# Mus musculus Rho guanine nucleotide exchange factor 5 (Arhgef5)

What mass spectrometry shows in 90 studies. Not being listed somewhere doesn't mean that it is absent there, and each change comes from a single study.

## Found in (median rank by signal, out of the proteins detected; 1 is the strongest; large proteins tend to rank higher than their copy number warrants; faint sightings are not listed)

- cortical GFP-negative cells	rank 1000 of 4700 (1 study)
- podocytes	rank 1700 of 7400 (1 study)
- iKras PDAC cells	rank 1500 of 5100 (1 study)
- colon epithelial cells	rank 2200 of 6800 (3 studies, 1500 to 2600)
- MH22a cells	rank 2400 of 6300 (1 study)
- intestinal crypts	rank 2200 of 4100 (1 study)
- lung adenocarcinoma cells	rank 2700 of 5500 (1 study)
- colon epithelium (Mus musculus with Citrobacter rodentium)	rank 2900 of 6300 (1 study)
- paw skin	rank 3100 of 6900 (2 studies, 2500 to 3700)
- lung fibroblasts	rank 3100 of 7100 (1 study)
- LM3 cells	rank 2900 of 5800 (1 study)
- kidney medullary cells	rank 2500 of 4200 (1 study)
- proximal colon	rank 3000 of 5900 (1 study)
- glomeruli	rank 3900 of 9700 (1 study)
- pancreatic cancer cells	rank 3300 of 7100 (1 study)
- ileum	rank 3100 of 6100 (1 study)
- KPK cells	rank 2400 of 3700 (1 study)
- distal colon	rank 3100 of 6000 (1 study)
- AML12 cells	rank 3100 of 5800 (2 studies, 2600 to 3600)
- mIMCD3 cells	rank 3000 of 5400 (1 study)
- liver endothelial cells	rank 2600 of 4100 (1 study)
- intestinal epithelial cells	rank 3500 of 7300 (1 study)
- liver sinusoidal endothelial cells	rank 3400 of 6500 (1 study)
- small cell lung cancer cells	rank 3300 of 5700 (1 study)
- Hepa 1-6 cells	rank 3800 of 7800 (1 study)
- large intestine	rank 3800 of 7300 (1 study)
- bEnd.3 cells	rank 3300 of 5600 (1 study)
- kidney tubules	rank 3500 of 6100 (2 studies, 3300 to 3600)
- hepatoma cells	rank 4300 of 8600 (1 study)
- kidney	rank 4000 of 7400 (4 studies, 3000 to 5200)
- small intestine	rank 3700 of 6000 (2 studies, 2700 to 4600)
- stomach	rank 4200 of 7700 (3 studies, 3600 to 5800)
- colon	rank 4800 of 9400 (2 studies)
- lung	rank 4000 of 6600 (9 studies, middle half 3900 to 4700)
- liver	rank 4300 of 7300 (10 studies, middle half 3900 to 4800)
- thoracic aorta	rank 4500 of 7900 (1 study)
- intestine	rank 4500 of 7800 (2 studies, 4200 to 4700)
- muscle stem cells	rank 4200 of 6900 (1 study)
- glomerulus	rank 4400 of 7200 (2 studies, 3400 to 5400)
- pancreatic islets	rank 4800 of 8500 (2 studies, 4600 to 5000)
- brain	rank 5400 of 11000 (1 study)
- embryonic fibroblasts	rank 4500 of 6900 (7 studies, 2700 to 5100)
- brain endothelial cells	rank 4700 of 7200 (1 study)
- C2C12 cells	rank 4700 of 7200 (1 study)
- CD8+ T cells	rank 4600 of 6700 (1 study)
- kidney glomerulus	rank 5500 of 8800 (1 study)

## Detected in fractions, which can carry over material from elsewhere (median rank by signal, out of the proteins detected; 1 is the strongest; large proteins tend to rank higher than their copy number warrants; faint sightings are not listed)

- gonadal white adipocytes, culture medium	rank 1300 of 6900 (1 study)

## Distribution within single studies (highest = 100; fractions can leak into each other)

- kidney 100, liver 65, brain 46
- paw skin 100
- fractions of 4T1 cells: blebbisomes 100, large extracellular vesicles 92, small extracellular vesicles 60, motile vesicles 34, down to 2800 g pellet 24

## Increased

- Compound 27 Elovl1 inhibitor (7 days) vs vehicle [membrane fraction of bone marrow cells from INR leukemic mice co-cultured with bone marrow endothelial cells]: 2x (n=3)
- DSS colitis day 80 vs healthy [decellularized extracellular matrix of colon from mice]: 2x (n=5)
- Clpp knockout plus Lonp1 knockdown vs control [immortalized mouse embryonic fibroblasts]: quantified only in CLPP KO + LONP1 KD (n=3)
- Lonp1 siRNA knockdown vs non-targeting siRNA, both in Clpp knockout cells [immortalized mouse embryonic fibroblasts]: quantified only in CLPP KO + LONP1 KD (n=3)
- CCl4 vs olive oil control [liver of male C57BL/6 mice]: 1.3x (n=3)
- hepatocyte Tsc1 knockout with RagA GTP vs wild type [livers of adult female mice after 24 h fasting]: 1.4x (n=4)
- cold (5 °C) vs thermoneutral (30 °C), 3 weeks [liver of male C57BL/6J mice]: 1.8x (n=8)
- hepatocyte-specific Atg7 knockout vs control [cytoplasmic fraction of livers from 3-month-old C57BL/6 mice]: 3.3x
- hepatocyte Atg7 knockout with p62 S351A vs control [cytoplasmic fraction of livers from 3-month-old C57BL/6 mice]: 2.5x
- tirapazamine-resistant subline (kept in 5 µM tirapazamine) vs parental line [mouse MH22a hepatoma cells]: 1.7x (n=3)

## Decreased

- wild-type C. rodentium-attached cells (6 dpi) vs uninfected [EpCAM+ colonic epithelial cells sorted from distal colon of C57BL/6 mice]: 1.4x (n=3)
- CRM12 C. rodentium-attached cells (6 dpi) vs uninfected [EpCAM+ colonic epithelial cells sorted from distal colon of C57BL/6 mice]: 1.6x (n=3)
- CYLD-deficient vs wild-type, day 4 of reprogramming [mouse embryonic fibroblasts and early iPSC colonies during reprogramming with Yamanaka factors]: 1.9x (n=3)
- medium from Atg7 knockout adipocytes vs medium from wild type adipocytes, both on high-fat diet [medium conditioned for 24 h by gonadal white adipose tissue adipocytes from high-fat-diet-fed mice]: 7.3x (n=4)
- 30% caloric restriction vs ad libitum feeding, both with vehicle [kidney of adult male C57Bl6 mice]: quantified only in ad libitum (n=5)
- NPLC0393 vs no NPLC0393, both with CCl4 [liver of male C57BL/6 mice]: 1.3x (n=3)
- p62 T352A knock-in vs p62 wild type, both with hepatocyte Atg7 knockout [cytoplasmic fraction of livers from 3-month-old C57BL/6 mice]: 2.8x
- old (24 months) vs young (3 months) [whole lung of C57BL/6 mice]: quantified only in young (n=4)

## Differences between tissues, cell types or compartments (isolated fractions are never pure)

- MoVes vs large EVs [extracellular vesicles from mouse 4T1 breast cancer cells]: 2.8x lower (n=3)
- kidney vs brain [Mus musculus]: 2.2x higher (n=2)
- kidney vs liver, ZT7 [Mus musculus nuclear extract]: 2.5x higher (n=3)
- liver vs brain [Mus musculus]: 1.4x higher (n=2)

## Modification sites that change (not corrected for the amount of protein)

- S169 phosphorylation (E9Q7D5): pilocarpine-induced status epilepticus vs mock treatment, both 4 h after, diazepam given to both [hippocampus of adult male C57BL/6N mice]: 1.5x higher (n=4)
- S169 phosphorylation (E9Q7D5): p38a deletion (4-hydroxytamoxifen) vs ethanol vehicle [mouse mammary tumour cells with a conditional p38a (Mapk14) allele, SILAC-labelled cultures, phosphopeptide-enriched]: 2x higher (n=7)
- S319 phosphorylation (E9Q7D5): Fgfr2 lacking exon 18 vs full-length Fgfr2 [mouse NMuMG mammary epithelial cells stably expressing the indicated construct]: quantified only in Fgfr2-dE18 (n=4)
- S577 phosphorylation (E9Q7D5): Fgfr2 lacking exon 18 fused to Bicc1 vs full-length Fgfr2 fused to Bicc1 [mouse NMuMG mammary epithelial cells stably expressing the indicated construct]: 2x higher (n=3)
- S593 phosphorylation (E9Q7D5): dexamethasone vs untreated, both insulin-stimulated [mouse 3T3-L1 adipocytes differentiated in culture]: 2.1x higher (n=4)
- S593 phosphorylation (E9Q7D5): dexamethasone vs untreated, both unstimulated [mouse 3T3-L1 adipocytes differentiated in culture]: 2.2x higher (n=4)
- S593 phosphorylation (E9Q7D5): Fgfr2 lacking exon 18 overexpression vs GFP [mouse NMuMG mammary epithelial cells stably expressing the indicated construct]: 1.6x higher (n=4)
- S612 phosphorylation (E9Q7D5): Fgfr2 lacking exon 18 vs full-length Fgfr2 [mouse NMuMG mammary epithelial cells stably expressing the indicated construct]: quantified only in Fgfr2-dE18 (n=4)
- S720 phosphorylation (E9Q7D5): HBSS starvation (1 h) vs fed DMEM, in ULK1-re-expressing cells [ULK1/ULK2 double knockout mouse embryonic fibroblasts]: 1.6x higher (n=5)
- S720 phosphorylation (E9Q7D5): Fgfr2 lacking exon 18 overexpression vs GFP [mouse NMuMG mammary epithelial cells stably expressing the indicated construct]: 1.5x lower (n=4)
- S720 phosphorylation (E9Q7D5): Fgfr2 lacking exon 18 fused to Bicc1 vs full-length Fgfr2 fused to Bicc1 [mouse NMuMG mammary epithelial cells stably expressing the indicated construct]: 1.7x lower (n=3)
- S742 phosphorylation (E9Q7D5): Fgfr2 lacking exon 18 fused to Bicc1 vs full-length Fgfr2 fused to Bicc1 [mouse NMuMG mammary epithelial cells stably expressing the indicated construct]: 1.8x lower (n=3)
- S782 phosphorylation (E9Q7D5): insulin stimulation vs no insulin, both untreated [3T3-L1 adipocytes differentiated in culture from fibroblasts]: quantified only in control insulin (n=4)
- S782 phosphorylation (E9Q7D5): dexamethasone vs untreated, both insulin-stimulated [mouse 3T3-L1 adipocytes differentiated in culture]: 1.9x higher (n=4)
- S782 phosphorylation (E9Q7D5): Fgfr2 lacking exon 18 overexpression vs GFP [mouse NMuMG mammary epithelial cells stably expressing the indicated construct]: 1.8x higher (n=4)
- S782 phosphorylation (E9Q7D5): Fgfr2 lacking exon 18 vs full-length Fgfr2 [mouse NMuMG mammary epithelial cells stably expressing the indicated construct]: 2x higher (n=4)
- S851 phosphorylation (E9Q7D5): dexamethasone vs untreated, both insulin-stimulated [mouse 3T3-L1 adipocytes differentiated in culture]: 4.1x higher (n=4)
- S851 phosphorylation (E9Q7D5): dexamethasone vs untreated, both unstimulated [mouse 3T3-L1 adipocytes differentiated in culture]: 3.9x higher (n=4)
- S851 phosphorylation (E9Q7D5): 72 h of epiblast-like cell induction vs untreated [mouse embryonic stem cells (E14TG2a) differentiated towards epiblast-like cells]: 7.3x higher (n=4)
- S953 phosphorylation (E9Q7D5): 32 °C vs 37 °C, both in 350 mOsm/l medium [quiescent primary lung fibroblasts from mice, grown to confluence in culture]: 1.4x lower (n=2)
- S953 phosphorylation (E9Q7D5): Fgfr2 lacking exon 18 vs full-length Fgfr2 [mouse NMuMG mammary epithelial cells stably expressing the indicated construct]: 2.4x higher (n=4)
- S957 phosphorylation (E9Q7D5): 32 °C vs 37 °C, both in 350 mOsm/l medium [quiescent primary lung fibroblasts from mice, grown to confluence in culture]: 1.4x higher (n=2)
- T168 phosphorylation (E9Q7D5): p38a deletion (4-hydroxytamoxifen) vs ethanol vehicle [mouse mammary tumour cells with a conditional p38a (Mapk14) allele, SILAC-labelled cultures, phosphopeptide-enriched]: 2x higher (n=7)
- Y1084 phosphotyrosine (E9Q7D5): Fgfr2 lacking exon 18 vs full-length Fgfr2 [mouse NMuMG mammary epithelial cells stably expressing the indicated construct]: quantified only in Fgfr2-dE18 (n=3)
- Y721 phosphotyrosine (E9Q7D5): Fgfr2 lacking exon 18 vs full-length Fgfr2 [mouse NMuMG mammary epithelial cells stably expressing the indicated construct]: 1.9x higher (n=3)